Uncharacterized protein (PSME2), Cavia porcellus

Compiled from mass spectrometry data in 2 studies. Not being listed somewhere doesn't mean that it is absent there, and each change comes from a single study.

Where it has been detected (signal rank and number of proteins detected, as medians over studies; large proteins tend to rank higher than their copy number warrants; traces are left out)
- cochlea	no. 380 of 1300 (1 study)
- choroid	no. 1200 of 6700 (1 study)
- sclera	no. 1600 of 6100 (1 study)
- retina	no. 2900 of 6600 (1 study)